zetaTry – Trypsin zeta in Drosophila melanogaster

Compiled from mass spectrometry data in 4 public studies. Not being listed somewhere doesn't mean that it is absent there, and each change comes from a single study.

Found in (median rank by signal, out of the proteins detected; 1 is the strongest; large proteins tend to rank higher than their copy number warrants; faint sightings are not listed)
midgut  rank 670 of 1400 (1 study)
larva  rank 2000 of 5100 (2 studies, 1600 to 2400)
prepupa  rank 4100 of 6900 (1 study)

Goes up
Lsp2 knockdown vs control — Drosophila melanogaster prepupae — 1.7x (n=6)

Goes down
P. entomophila infection (6 h) vs uninfected — dissected guts of adult male Drosophila melanogaster — 5x (n=5)
P. entomophila infection (16 h) vs uninfected — dissected guts of adult male Drosophila melanogaster — 11x (n=5)
P. entomophila infection (16 h) vs uninfected — dissected guts of adult female Drosophila melanogaster — 17x (n=5)